Title: Carboxypeptidase M (Cpm), Rattus norvegicus

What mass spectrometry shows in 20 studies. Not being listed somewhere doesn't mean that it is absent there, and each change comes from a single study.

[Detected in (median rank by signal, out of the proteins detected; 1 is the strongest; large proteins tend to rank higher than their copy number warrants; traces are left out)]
  urine: no. 430 of 1900 (1 study)
  bronchoalveolar lavage fluid: no. 260 of 470 (1 study)
  spinal cord: no. 1500 of 6700 (2 studies, 1100 to 2000)
  lung: no. 2100 of 7600 (2 studies, 2000 to 2200)
  hippocampus: no. 2100 of 4600 (8 studies, middle half 1700 to 2800)
  nucleus accumbens: no. 2600 of 5900 (2 studies, 1600 to 3700)
  frontal cortex: no. 2700 of 5800 (2 studies, 2100 to 3300)
  oligodendrocyte precursor cells: no. 2100 of 3400 (1 study)
  medial prefrontal cortex: no. 2500 of 4500 (1 study)
  neurointermediate lobe of pituitary: no. 3900 of 7400 (2 studies, 3800 to 4000)
  kidney: no. 4200 of 6500 (2 studies, 3500 to 4900)

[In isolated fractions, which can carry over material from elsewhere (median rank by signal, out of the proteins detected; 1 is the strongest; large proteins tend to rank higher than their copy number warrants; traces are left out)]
  frontal cortex, synaptosomes: no. 1800 of 6700 (1 study)

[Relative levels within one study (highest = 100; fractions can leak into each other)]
  lung 100, kidney 44, testis 18

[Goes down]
  hippocampus of 8.5-month-old male rats; NHE6 knockout vs wild type: 2.3-fold (n=7)

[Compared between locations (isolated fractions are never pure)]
  Rattus norvegicus; lung vs kidney: 2.1-fold higher (n=4)